PI-Cer d35:0;O

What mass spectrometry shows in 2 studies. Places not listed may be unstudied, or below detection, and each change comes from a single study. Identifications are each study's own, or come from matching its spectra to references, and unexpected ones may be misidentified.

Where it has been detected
* feces (Mus musculus); 1 study
* basal ganglia (Mus musculus); 1 study
* cerebellum (Mus musculus); 1 study
* cerebral cortex (Mus musculus); 1 study
* hippocampus (Mus musculus); 1 study
* hypothalamus (Mus musculus); 1 study
* medulla (Mus musculus); 1 study
* midbrain (Mus musculus); 1 study
* olfactory bulb (Mus musculus); 1 study
* pons (Mus musculus); 1 study
* thalamus (Mus musculus); 1 study